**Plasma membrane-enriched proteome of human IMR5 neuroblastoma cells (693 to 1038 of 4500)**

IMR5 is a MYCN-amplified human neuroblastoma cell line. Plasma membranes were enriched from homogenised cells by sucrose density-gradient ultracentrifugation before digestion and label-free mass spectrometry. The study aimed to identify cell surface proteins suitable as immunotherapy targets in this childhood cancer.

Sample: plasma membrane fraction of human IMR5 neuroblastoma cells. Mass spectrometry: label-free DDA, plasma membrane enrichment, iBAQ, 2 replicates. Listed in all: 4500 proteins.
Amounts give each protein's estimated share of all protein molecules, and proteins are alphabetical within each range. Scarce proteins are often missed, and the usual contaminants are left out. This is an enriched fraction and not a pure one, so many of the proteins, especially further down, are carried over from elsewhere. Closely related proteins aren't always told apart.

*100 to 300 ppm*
AAAS (Aladin): usual location: nucleus and nuclear pore complex; ABCC4 (ATP-binding cassette sub-family C member 4): usual location: basolateral cell membrane and apical cell membrane; ACLY (ATP-citrate synthase): usual location: cytoplasm and cytosol; ACTN4 (Alpha-actinin-4): usual location: nucleus and cytoplasm; ACTR2 (Actin-related protein 2): usual location: cytoplasm and cytoskeleton; AFG3L2 (Mitochondrial inner membrane m-AAA protease component AFG3L2): usual location: mitochondrion; AGPS (Alkyldihydroxyacetonephosphate synthase, peroxisomal): usual location: peroxisome; AHSA1 (Activator of 90 kDa heat shock protein ATPase homolog 1): usual location: cytoplasm and cytosol; AKR1B1 (Aldo-keto reductase family 1 member B1): usual location: cytoplasm; ALG5 (Dolichyl-phosphate beta-glucosyltransferase): usual location: endoplasmic reticulum; ANTXR2 (Anthrax toxin receptor 2): usual location: cell membrane and endoplasmic reticulum; ANXA6 (Annexin A6): usual location: cytoplasm and melanosome; AP2A1 (AP-2 complex subunit alpha-1): usual location: cell membrane and membrane; AP2M1 (AP-2 complex subunit mu): usual location: cell membrane and membrane; AP2S1 (AP-2 complex subunit sigma): usual location: cell membrane and membrane; APOO (MICOS complex subunit MIC26): usual location: mitochondrion and secreted; APP (Amyloid-beta precursor protein): usual location: cell membrane and membrane; ARF4 (ADP-ribosylation factor 4): usual location: Golgi and membrane; ARL8A (ADP-ribosylation factor-like protein 8A): usual location: late endosome membrane and lysosome; ARPC4 (Actin-related protein 2/3 complex subunit 4): usual location: cytoplasm and cytoskeleton; ASPH (Aspartyl/asparaginyl beta-hydroxylase): usual location: endoplasmic reticulum and sarcoplasmic reticulum membrane; ASS1 (Argininosuccinate synthase): usual location: cytoplasm and cytosol; ATAD1 (Outer mitochondrial transmembrane helix translocase): usual location: mitochondrion and peroxisome.
ATIC (Bifunctional purine biosynthesis protein ATIC): usual location: cytoplasm and cytosol; ATL2 (Atlastin-2): usual location: endoplasmic reticulum; ATP11C (Phospholipid-transporting ATPase IG): usual location: cell membrane and endoplasmic reticulum; ATP6V1C1 (V-type proton ATPase subunit C 1): usual location: cytoplasmic vesicle and secretory vesicle; ATP8A1 (Phospholipid-transporting ATPase IA): usual location: cytoplasmic vesicle and secretory vesicle; AUP1 (Lipid droplet-regulating VLDL assembly factor AUP1): usual location: endoplasmic reticulum and lipid droplet; BAG2 (BAG family molecular chaperone regulator 2); BOLA2 (BolA-like protein 2): usual location: cytoplasm and nucleus; BTF3 (Transcription factor BTF3): usual location: cytoplasm and nucleus; C1GALT1 (Glycoprotein-N-acetylgalactosamine 3-beta-galactosyltransferase 1): usual location: membrane; C2CD5 (C2 domain-containing protein 5): usual location: cytoplasmic vesicle membrane and cytoplasm; C6orf120 (UPF0669 protein C6orf120): usual location: secreted; CADM1 (Cell adhesion molecule 1): usual location: cell membrane and synapse; CANT1 (Soluble calcium-activated nucleotidase 1): usual location: endoplasmic reticulum and Golgi; CAP1 (Adenylyl cyclase-associated protein 1): usual location: cell membrane; CAPZA2 (F-actin-capping protein subunit alpha-2); CAPZB (F-actin-capping protein subunit beta): usual location: cytoplasm and cytoskeleton; CBS (Cystathionine beta-synthase): usual location: cytoplasm and nucleus; CBX5 (Chromobox protein homolog 5): usual location: nucleus and chromosome; CD320 (CD320 antigen): usual location: cell membrane; CDC37 (Hsp90 co-chaperone Cdc37): usual location: cytoplasm; CDIPT (CDP-diacylglycerol--inositol 3-phosphatidyltransferase): usual location: endoplasmic reticulum and cell membrane; CDK5 (Cyclin-dependent kinase 5): usual location: cytoplasm and nucleus.
CDS2 (Phosphatidate cytidylyltransferase 2): usual location: endoplasmic reticulum; CEND1 (Cell cycle exit and neuronal differentiation protein 1): usual location: membrane; CFL2 (Cofilin-2): usual location: nucleus and cytoplasm; CHID1 (Chitinase domain-containing protein 1): usual location: secreted and lysosome; CHMP6 (Charged multivesicular body protein 6): usual location: endomembrane system and endosome membrane; CHP1 (Calcineurin B homologous protein 1): usual location: nucleus and cytoplasm; CLCN7 (H(+)/Cl(-) exchange transporter 7): usual location: lysosome; CMTM7 (CKLF-like MARVEL transmembrane domain-containing protein 7): usual location: membrane; CNN3 (Calponin-3); COA3 (Cytochrome c oxidase assembly factor 3 homolog, mitochondrial): usual location: mitochondrion; COX15 (Heme A synthase COX15): usual location: mitochondrion; COX17 (Cytochrome c oxidase copper chaperone): usual location: mitochondrion and cytoplasm; COX5A (Cytochrome c oxidase subunit 5A, mitochondrial): usual location: mitochondrion; CSNK1G3 (Casein kinase I isoform gamma-3): usual location: cytoplasm; CSNK2A1/CSNK2A3 (Casein kinase II subunit alpha): usual location: nucleus; CSNK2B (Casein kinase II subunit beta): usual location: nucleus; CTSD (Cathepsin D): usual location: lysosome and melanosome; CXADR (Coxsackievirus and adenovirus receptor): usual location: cell membrane and basolateral cell membrane; CYB5R1 (NADH-cytochrome b5 reductase 1): usual location: membrane; CYP51A1 (Lanosterol 14-alpha demethylase): usual location: endoplasmic reticulum and microsome membrane; DCTN2 (Dynactin subunit 2): usual location: cytoplasm and cytoskeleton; DDAH1 (N(G),N(G)-dimethylarginine dimethylaminohydrolase 1); DDRGK1 (DDRGK domain-containing protein 1): usual location: endoplasmic reticulum.
DEGS1 (Sphingolipid delta(4)-desaturase DES1): usual location: mitochondrion and endoplasmic reticulum; DERL2 (Derlin-2): usual location: endoplasmic reticulum; DHRS7 (Dehydrogenase/reductase SDR family member 7): usual location: endoplasmic reticulum; DHX9 (ATP-dependent RNA helicase A): usual location: nucleus and nucleoplasm; DLG1 (Disks large homolog 1): usual location: cell membrane and basolateral cell membrane; DLL3 (Delta-like protein 3): usual location: membrane; DNAJA1 (DnaJ homolog subfamily A member 1): usual location: membrane and cytoplasm; DNAJC13 (DnaJ homolog subfamily C member 13): usual location: early endosome and early endosome membrane; DRAM2 (DNA damage-regulated autophagy modulator protein 2): usual location: lysosome and photoreceptor inner segment; DSTN (Destrin); DYNC1H1 (Cytoplasmic dynein 1 heavy chain 1): usual location: cytoplasm and cytoskeleton; DYNLT1 (Dynein light chain Tctex-type 1): usual location: Golgi and cytoplasm; EEPD1 (Endonuclease/exonuclease/phosphatase family domain-containing protein 1); EIF3B (Eukaryotic translation initiation factor 3 subunit B): usual location: cytoplasm and stress granule; EIF3F (Eukaryotic translation initiation factor 3 subunit F): usual location: cytoplasm; EIF4A3 (Eukaryotic initiation factor 4A-III): usual location: nucleus and cytoplasm; ELOB (Elongin-B): usual location: nucleus; ELOC (Elongin-C): usual location: nucleus; ELOVL5 (Very long chain fatty acid elongase 5): usual location: endoplasmic reticulum and cell projection; EMC1 (ER membrane protein complex subunit 1): usual location: endoplasmic reticulum; EMC3 (ER membrane protein complex subunit 3): usual location: endoplasmic reticulum; EMC7 (Endoplasmic reticulum membrane protein complex subunit 7): usual location: endoplasmic reticulum; EMC8 (ER membrane protein complex subunit 8): usual location: endoplasmic reticulum.
EPRS1 (Bifunctional glutamate/proline--tRNA ligase): usual location: cytoplasm and cytosol; ERGIC1 (Endoplasmic reticulum-Golgi intermediate compartment protein 1): usual location: endoplasmic reticulum and Golgi; FADS1 (Acyl-CoA (8-3)-desaturase): usual location: endoplasmic reticulum and mitochondrion; FAM177A1 (Protein FAM177A1); FAM20B (Glycosaminoglycan xylosylkinase): usual location: Golgi; FARSA (Phenylalanine--tRNA ligase alpha subunit): usual location: cytoplasm; FBL (rRNA 2'-O-methyltransferase fibrillarin): usual location: nucleus and nucleolus; FDPS (Farnesyl pyrophosphate synthase): usual location: cytoplasm; FIBP (Acidic fibroblast growth factor intracellular-binding protein): usual location: nucleus and endomembrane system; FKBP4 (Peptidyl-prolyl cis-trans isomerase FKBP4): usual location: cytoplasm and cytosol; FNDC3A (Fibronectin type-III domain-containing protein 3A): usual location: Golgi; FYN (Tyrosine-protein kinase Fyn): usual location: cytoplasm and nucleus; GARS1 (Glycine--tRNA ligase): usual location: cytoplasm and cell projection; GDI1 (Rab GDP dissociation inhibitor alpha): usual location: cytoplasm and Golgi; GDPD1 (Lysophospholipase D GDPD1): usual location: cytoplasm and membrane; GNPDA1 (Glucosamine-6-phosphate deaminase 1): usual location: cytoplasm; GOLGB1 (Golgin subfamily B member 1): usual location: Golgi; GOSR2 (Golgi SNAP receptor complex member 2): usual location: Golgi and endoplasmic reticulum; GPC6 (Glypican-6): usual location: cell membrane and secreted; GPD2 (Glycerol-3-phosphate dehydrogenase, mitochondrial): usual location: mitochondrion; GPR89B/GPR89A (Golgi pH regulator B): usual location: Golgi; GTF2I (General transcription factor II-I): usual location: cytoplasm and nucleus; H2BC21/H2BC3/H2BC17/… (Histone H2B type 2-E): usual location: nucleus and chromosome.
HACD2 (Very-long-chain (3R)-3-hydroxyacyl-CoA dehydratase 2): usual location: endoplasmic reticulum; HADHA (Trifunctional enzyme subunit alpha, mitochondrial): usual location: mitochondrion; HCCS (Holocytochrome c-type synthase): usual location: mitochondrion and membrane; HIGD2A (HIG1 domain family member 2A, mitochondrial): usual location: mitochondrion; HM13 (Signal peptide peptidase): usual location: endoplasmic reticulum and membrane; HNRNPA0 (Heterogeneous nuclear ribonucleoprotein A0): usual location: nucleus; HNRNPA3 (Heterogeneous nuclear ribonucleoprotein A3): usual location: nucleus; HNRNPD (Heterogeneous nuclear ribonucleoprotein D0): usual location: nucleus and cytoplasm; HNRNPL (Heterogeneous nuclear ribonucleoprotein L): usual location: nucleus and nucleoplasm; HNRNPR (Heterogeneous nuclear ribonucleoprotein R): usual location: nucleus and microsome; HSD17B4 (Peroxisomal multifunctional enzyme type 2): usual location: peroxisome; HSD17B7 (3-keto-steroid reductase/17-beta-hydroxysteroid dehydrogenase 7): usual location: endoplasmic reticulum; HSPA4 (Heat shock 70 kDa protein 4): usual location: cytoplasm; HSPE1 (10 kDa heat shock protein, mitochondrial): usual location: mitochondrion; HSPH1 (Heat shock protein 105 kDa): usual location: cytoplasm; IARS1 (Isoleucine--tRNA ligase, cytoplasmic): usual location: cytoplasm and cytosol; IGF1R (Insulin-like growth factor 1 receptor): usual location: cell membrane; ILF3 (Interleukin enhancer-binding factor 3): usual location: nucleus and nucleolus; IPO7 (Importin-7): usual location: cytoplasm and nucleus; JAGN1 (Protein jagunal homolog 1): usual location: endoplasmic reticulum; KDELR1 (ER lumen protein-retaining receptor 1): usual location: Golgi and cytoplasmic vesicle; KPNA2 (Importin subunit alpha-1): usual location: cytoplasm and nucleus; KRAS (GTPase KRas): usual location: cell membrane and endomembrane system.
KRTCAP2 (Dolichyl-diphosphooligosaccharide--protein glycosyltransferase subunit KCP2): usual location: endoplasmic reticulum; LNPEP (Leucyl-cystinyl aminopeptidase): usual location: cell membrane and secreted; LNPK (Endoplasmic reticulum junction formation protein lunapark): usual location: endoplasmic reticulum; LPCAT1 (Lysophosphatidylcholine acyltransferase 1): usual location: endoplasmic reticulum and Golgi; LRP1 (Prolow-density lipoprotein receptor-related protein 1): usual location: cell membrane and membrane; LSM5 (U6 snRNA-associated Sm-like protein LSm5): usual location: nucleus; MAGOH (Protein mago nashi homolog): usual location: nucleus and cytoplasm; MAN1A2 (Mannosyl-oligosaccharide 1,2-alpha-mannosidase IB): usual location: Golgi; MAOA (Amine oxidase [flavin-containing] A): usual location: mitochondrion; MBLAC2 (Acyl-coenzyme A thioesterase MBLAC2): usual location: endoplasmic reticulum and cell membrane; MIA3 (Transport and Golgi organization protein 1 homolog): usual location: endoplasmic reticulum; MIF (Macrophage migration inhibitory factor): usual location: secreted and cytoplasm; MMGT1 (ER membrane protein complex subunit 5): usual location: endoplasmic reticulum and Golgi; MPP2 (MAGUK p55 subfamily member 2): usual location: cytoplasm and cytoskeleton; MT-CO2 (Cytochrome c oxidase subunit 2): usual location: mitochondrion; MTHFD1 (C-1-tetrahydrofolate synthase, cytoplasmic): usual location: cytoplasm; MTPN (Myotrophin): usual location: cytoplasm and nucleus; MYADM (Myeloid-associated differentiation marker): usual location: membrane; MYL6B (Myosin light chain 6B); NARS1 (Asparagine--tRNA ligase, cytoplasmic): usual location: cytoplasm; NCLN (BOS complex subunit NCLN): usual location: endoplasmic reticulum; NDUFA10 (NADH dehydrogenase [ubiquinone] 1 alpha subcomplex subunit 10, mitochondrial): usual location: mitochondrion; NDUFA12 (NADH dehydrogenase [ubiquinone] 1 alpha subcomplex subunit 12): usual location: mitochondrion.
NDUFA2 (NADH dehydrogenase [ubiquinone] 1 alpha subcomplex subunit 2): usual location: mitochondrion; NDUFA3 (NADH dehydrogenase [ubiquinone] 1 alpha subcomplex subunit 3): usual location: mitochondrion; NDUFA6 (NADH dehydrogenase [ubiquinone] 1 alpha subcomplex subunit 6): usual location: mitochondrion; NDUFA9 (NADH dehydrogenase [ubiquinone] 1 alpha subcomplex subunit 9, mitochondrial): usual location: mitochondrion; NDUFAF2 (NADH dehydrogenase [ubiquinone] 1 alpha subcomplex assembly factor 2): usual location: mitochondrion; NDUFB11 (NADH dehydrogenase [ubiquinone] 1 beta subcomplex subunit 11, mitochondrial): usual location: mitochondrion; NDUFB6 (NADH dehydrogenase [ubiquinone] 1 beta subcomplex subunit 6): usual location: mitochondrion; NDUFB8 (NADH dehydrogenase [ubiquinone] 1 beta subcomplex subunit 8, mitochondrial): usual location: mitochondrion; NDUFS4 (NADH dehydrogenase [ubiquinone] iron-sulfur protein 4, mitochondrial): usual location: mitochondrion; NDUFS5 (NADH dehydrogenase [ubiquinone] iron-sulfur protein 5): usual location: mitochondrion; NDUFS8 (NADH dehydrogenase [ubiquinone] iron-sulfur protein 8, mitochondrial): usual location: mitochondrion; NDUFV1 (NADH dehydrogenase [ubiquinone] flavoprotein 1, mitochondrial): usual location: mitochondrion; NDUFV2 (NADH dehydrogenase [ubiquinone] flavoprotein 2, mitochondrial): usual location: mitochondrion; NENF (Neudesin): usual location: secreted and extracellular space; NHERF1 (Na(+)/H(+) exchange regulatory cofactor NHE-RF1): usual location: cytoplasm and apical cell membrane; NIPSNAP1 (Protein NipSnap homolog 1): usual location: mitochondrion; NLGN4X (Neuroligin-4, X-linked): usual location: cell membrane and postsynaptic density membrane; NRAS (GTPase NRas): usual location: cell membrane and Golgi; NUDC (Nuclear migration protein nudC): usual location: cytoplasm and cytoskeleton; NUP205 (Nuclear pore complex protein Nup205): usual location: nucleus and nuclear pore complex; NUP210 (Nuclear pore membrane glycoprotein 210): usual location: nucleus and nuclear pore complex; NUP93 (Nuclear pore complex protein Nup93): usual location: nucleus and nuclear pore complex; OCIAD2 (OCIA domain-containing protein 2): usual location: endosome and mitochondrion.
ODR4 (Protein odr-4 homolog): usual location: membrane; ORMDL1 (ORM1-like protein 1): usual location: endoplasmic reticulum; PA2G4 (Proliferation-associated protein 2G4): usual location: cytoplasm and nucleus; PANX1 (Pannexin-1): usual location: cell membrane and endoplasmic reticulum; PCBP1 (Poly(rC)-binding protein 1): usual location: nucleus and cytoplasm; PCBP2 (Poly(rC)-binding protein 2): usual location: nucleus and cytoplasm; PCYOX1 (Prenylcysteine oxidase 1): usual location: lysosome; PDCD6 (Programmed cell death protein 6): usual location: endoplasmic reticulum and cytoplasmic vesicle; PEX11B (Peroxisomal membrane protein 11B): usual location: peroxisome; PFDN5 (Prefoldin subunit 5): usual location: nucleus and cytoplasm; PFKM (ATP-dependent 6-phosphofructokinase, muscle type): usual location: cytoplasm; PFKP (ATP-dependent 6-phosphofructokinase, platelet type): usual location: cytoplasm; PGAP4 (GPI-N-acetylgalactosamine transferase PGAP4): usual location: Golgi; PGD (6-phosphogluconate dehydrogenase, decarboxylating): usual location: cytoplasm; PIGK (GPI-anchor transamidase): usual location: endoplasmic reticulum; PLXNB2 (Plexin-B2): usual location: cell membrane; PODXL (Podocalyxin): usual location: apical cell membrane and cell projection; PRDX3 (Thioredoxin-dependent peroxide reductase, mitochondrial): usual location: mitochondrion and cytoplasm; PRKACB (cAMP-dependent protein kinase catalytic subunit beta): usual location: cytoplasm and cell membrane; PRXL2A (Peroxiredoxin-like 2A): usual location: cytoplasm and secreted; PSAT1 (Phosphoserine aminotransferase); PSMA1 (Proteasome subunit alpha type-1): usual location: cytoplasm and nucleus; PSMA3 (Proteasome subunit alpha type-3): usual location: cytoplasm and nucleus.
PSMB1 (Proteasome subunit beta type-1): usual location: cytoplasm and nucleus; PSMB4 (Proteasome subunit beta type-4): usual location: cytoplasm and nucleus; PSMB6 (Proteasome subunit beta type-6): usual location: cytoplasm and nucleus; PTDSS1 (Phosphatidylserine synthase 1): usual location: endoplasmic reticulum; PTGES2 (Prostaglandin E synthase 2): usual location: Golgi and cytoplasm; PTP4A2 (Protein tyrosine phosphatase type IVA 2): usual location: cell membrane and early endosome; PYCR1 (Pyrroline-5-carboxylate reductase 1, mitochondrial): usual location: mitochondrion; RAB13 (Ras-related protein Rab-13): usual location: cell membrane and cytoplasmic vesicle membrane; RAB22A (Ras-related protein Rab-22A): usual location: endosome membrane and cell membrane; RAB23 (Ras-related protein Rab-23): usual location: cell membrane and cytoplasm; RAB29 (Ras-related protein Rab-7L1): usual location: cell membrane and cytoplasm; RAB39B (Ras-related protein Rab-39B): usual location: cell membrane and cytoplasmic vesicle membrane; RAB3D (Ras-related protein Rab-3D): usual location: cell membrane; RAB4A (Ras-related protein Rab-4A): usual location: membrane and cytoplasm; RAB5A (Ras-related protein Rab-5A): usual location: cell membrane and early endosome membrane; RAB8B (Ras-related protein Rab-8B): usual location: cell membrane and cytoplasmic vesicle; RAB9A (Ras-related protein Rab-9A): usual location: cell membrane and endoplasmic reticulum; RABAC1 (Prenylated Rab acceptor protein 1): usual location: cell membrane and cytoplasm; RAE1 (mRNA export factor RAE1): usual location: cytoplasm and nucleus; RANGAP1 (Ran GTPase-activating protein 1): usual location: cytoplasm and nucleus; RBBP4 (Histone-binding protein RBBP4): usual location: nucleus and chromosome; RBM8A (RNA-binding protein 8A): usual location: nucleus and cytoplasm; REEP5 (Receptor expression-enhancing protein 5): usual location: endoplasmic reticulum and sarcoplasmic reticulum membrane.
RETREG3 (Reticulophagy regulator 3): usual location: endoplasmic reticulum; RHBDD2 (Rhomboid domain-containing protein 2): usual location: Golgi; RHOT1 (Mitochondrial Rho GTPase 1): usual location: mitochondrion; RHOT2 (Mitochondrial Rho GTPase 2): usual location: mitochondrion; RNF5 (E3 ubiquitin-protein ligase RNF5): usual location: cell membrane and mitochondrion; RPA2 (Replication protein A 32 kDa subunit): usual location: nucleus and pml body; RPS21 (Small ribosomal subunit protein eS21): usual location: cytoplasm and cytosol; RPS29 (Small ribosomal subunit protein uS14): usual location: cytoplasm and cytosol; RTN3 (Reticulon-3): usual location: endoplasmic reticulum and Golgi; RUVBL2 (RuvB-like 2): usual location: nucleus and nucleoplasm; SAMM50 (Sorting and assembly machinery component 50 homolog): usual location: mitochondrion and cytoplasm; SCAMP5 (Secretory carrier-associated membrane protein 5): usual location: cell membrane and Golgi; SCP2 (Sterol carrier protein 2): usual location: peroxisome and cytoplasm; SDC1 (Syndecan-1): usual location: membrane and secreted; SDF2 (Stromal cell-derived factor 2): usual location: secreted; SDF4 (45 kDa calcium-binding protein): usual location: Golgi and cytoplasm; SDHB (Succinate dehydrogenase [ubiquinone] iron-sulfur subunit, mitochondrial): usual location: mitochondrion; SEC13 (Protein SEC13 homolog): usual location: cytoplasmic vesicle and copii-coated vesicle membrane; SELENOF (Selenoprotein F): usual location: endoplasmic reticulum; SEPTIN6 (Septin-6): usual location: cytoplasm and cytoskeleton; SEPTIN9 (Septin-9): usual location: cytoplasm and cytoskeleton; SFT2D3 (Vesicle transport protein SFT2C): usual location: membrane; SFXN3 (Sideroflexin-3): usual location: mitochondrion.
SKP1 (S-phase kinase-associated protein 1); SLC10A4 (Sodium/bile acid cotransporter 4): usual location: cell membrane; SLC11A2 (Natural resistance-associated macrophage protein 2): usual location: early endosome membrane and apical cell membrane; SLC19A2 (Thiamine transporter 1): usual location: cell membrane; SLC25A12 (Electrogenic aspartate/glutamate antiporter SLC25A12, mitochondrial): usual location: mitochondrion; SLC25A22 (Mitochondrial glutamate carrier 1): usual location: mitochondrion; SLC25A4 (ADP/ATP translocase 1): usual location: mitochondrion and membrane; SLC25A40 (Mitochondrial glutathione transporter SLC25A40): usual location: mitochondrion; SLC30A1 (Proton-coupled zinc antiporter SLC30A1): usual location: cell membrane and basolateral cell membrane; SLC30A7 (Zinc transporter 7): usual location: Golgi and cytoplasmic vesicle; SLC35A4 (SLC35A4 upstream open reading frame protein): usual location: mitochondrion; SLC35B2 (Adenosine 3'-phospho 5'-phosphosulfate transporter 1): usual location: Golgi; SLC35E1 (Solute carrier family 35 member E1): usual location: membrane; SLC35F6 (Solute carrier family 35 member F6): usual location: mitochondrion and lysosome; SLC38A1 (Sodium-coupled neutral amino acid symporter 1): usual location: cell membrane; SLC39A6 (Zinc transporter ZIP6): usual location: cell membrane and cell projection; SNAPIN (SNARE-associated protein Snapin): usual location: membrane and cytoplasm; SND1 (Staphylococcal nuclease domain-containing protein 1): usual location: cytoplasm and nucleus; SNTB2 (Beta-2-syntrophin): usual location: membrane and cytoplasmic vesicle; SNU13 (NHP2-like protein 1): usual location: nucleus and nucleolus; SORCS1 (VPS10 domain-containing receptor SorCS1): usual location: membrane; SORT1 (Sortilin): usual location: Golgi and endosome membrane; SPRYD7 (SPRY domain-containing protein 7).
SPTLC1 (Serine palmitoyltransferase 1): usual location: endoplasmic reticulum; SRC (Proto-oncogene tyrosine-protein kinase Src): usual location: cell membrane and mitochondrion; SRP14 (Signal recognition particle 14 kDa protein): usual location: cytoplasm; SRP9 (Signal recognition particle 9 kDa protein): usual location: cytoplasm; SRSF10 (Serine/arginine-rich splicing factor 10): usual location: nucleus and cytoplasm; SRSF2 (Serine/arginine-rich splicing factor 2): usual location: nucleus and nucleoplasm; SRSF3 (Serine/arginine-rich splicing factor 3): usual location: nucleus and cytoplasm; SRSF4 (Serine/arginine-rich splicing factor 4): usual location: nucleus; SSBP1 (Single-stranded DNA-binding protein, mitochondrial): usual location: mitochondrion; STX10 (Syntaxin-10): usual location: Golgi; STX1A (Syntaxin-1A): usual location: cytoplasmic vesicle and secretory vesicle; STX1B (Syntaxin-1B): usual location: membrane and nucleus; STX2 (Syntaxin-2): usual location: membrane; STX8 (Syntaxin-8): usual location: membrane; SUB1 (Activated RNA polymerase II transcriptional coactivator p15): usual location: nucleus; SUMF2 (Inactive C-alpha-formylglycine-generating enzyme 2): usual location: endoplasmic reticulum; SVIP (Small VCP/p97-interacting protein): usual location: membrane and smooth endoplasmic reticulum membrane; SYNCRIP (Heterogeneous nuclear ribonucleoprotein Q): usual location: cytoplasm and microsome; SYT11 (Synaptotagmin-11): usual location: cytoplasmic vesicle membrane and perikaryon; TAGLN3 (Transgelin-3); TBL2 (Transducin beta-like protein 2); TDRKH (Tudor and KH domain-containing protein): usual location: cytoplasm and mitochondrion; TEX264 (Testis-expressed protein 264): usual location: endoplasmic reticulum and cytoplasmic vesicle.
THEM6 (Protein THEM6): usual location: secreted; TIMM10 (Mitochondrial import inner membrane translocase subunit Tim10): usual location: mitochondrion; TIMM17B (Mitochondrial import inner membrane translocase subunit Tim17-B): usual location: mitochondrion; TIMM23/TIMM23B (Mitochondrial import inner membrane translocase subunit Tim23): usual location: mitochondrion; TIMM8A (Mitochondrial import inner membrane translocase subunit Tim8 A): usual location: mitochondrion; TIPRL (TIP41-like protein): usual location: cytoplasm; TM9SF1 (Transmembrane 9 superfamily member 1): usual location: lysosome and cytoplasmic vesicle; TMCO1 (Calcium load-activated calcium channel): usual location: endoplasmic reticulum and Golgi; TMED3 (Transmembrane emp24 domain-containing protein 3): usual location: endoplasmic reticulum and Golgi; TMEM106B (Transmembrane protein 106B): usual location: late endosome membrane and lysosome; TMEM115 (Transmembrane protein 115): usual location: Golgi; TMEM119 (Transmembrane protein 119): usual location: cell membrane and cytoplasm; TMEM128 (Transmembrane protein 128): usual location: membrane; TMEM168 (Transmembrane protein 168): usual location: nucleus; TMEM222 (Transmembrane protein 222): usual location: membrane and cell projection; TMEM30A (Cell cycle control protein 50A): usual location: membrane and cell membrane; TMEM41B (Transmembrane protein 41B): usual location: endoplasmic reticulum and endomembrane system; TMPO (Lamina-associated polypeptide 2, isoform alpha): usual location: nucleus and chromosome; TMUB1 (Transmembrane and ubiquitin-like domain-containing protein 1): usual location: membrane and postsynaptic cell membrane; TMX3 (Protein disulfide-isomerase TMX3): usual location: endoplasmic reticulum; TOMM5 (Mitochondrial import receptor subunit TOM5 homolog): usual location: mitochondrion; TOMM7 (Mitochondrial import receptor subunit TOM7 homolog): usual location: mitochondrion; TOR1AIP1 (Torsin-1A-interacting protein 1): usual location: nucleus.
TOR1AIP2 (Torsin-1A-interacting protein 2): usual location: endoplasmic reticulum and nucleus; TPM3 (Tropomyosin alpha-3 chain): usual location: cytoplasm and cytoskeleton; TSPAN6 (Tetraspanin-6): usual location: membrane; TUSC3 (Dolichyl-diphosphooligosaccharide--protein glycosyltransferase subunit TUSC3): usual location: endoplasmic reticulum; TXNDC5 (Thioredoxin domain-containing protein 5): usual location: endoplasmic reticulum; UBE2L3/UBE2L5 (Ubiquitin-conjugating enzyme E2 L3): usual location: nucleus and cytoplasm; UBE2N (Ubiquitin-conjugating enzyme E2 N): usual location: nucleus and cytoplasm; UBXN4 (UBX domain-containing protein 4): usual location: endoplasmic reticulum and nucleus; UFL1 (E3 UFM1-protein ligase 1): usual location: endoplasmic reticulum and cytoplasm; UQCRQ (Cytochrome b-c1 complex subunit 8): usual location: mitochondrion; VAMP4 (Vesicle-associated membrane protein 4): usual location: Golgi; VANGL2 (Vang-like protein 2): usual location: cell membrane; VKORC1L1 (Vitamin K epoxide reductase complex subunit 1-like protein 1): usual location: endoplasmic reticulum; VPS35 (Vacuolar protein sorting-associated protein 35): usual location: cytoplasm and membrane; VTI1A (Vesicle transport through interaction with t-SNAREs homolog 1A): usual location: cytoplasmic vesicle and Golgi; VTI1B (Vesicle transport through interaction with t-SNAREs homolog 1B): usual location: early endosome membrane and late endosome membrane; XPO1 (Exportin-1): usual location: cytoplasm and nucleus; YARS1 (Tyrosine--tRNA ligase, cytoplasmic): usual location: cytoplasm and nucleus; YES1 (Tyrosine-protein kinase Yes): usual location: cell membrane and cytoplasm; YIF1A (Protein YIF1A): usual location: endoplasmic reticulum and Golgi; YIPF3 (Protein YIPF3): usual location: cell membrane and cytoplasm; YIPF4 (Protein YIPF4): usual location: Golgi; YWHAH (14-3-3 protein eta).
ZC3HAV1L (Zinc finger CCCH-type antiviral protein 1-like).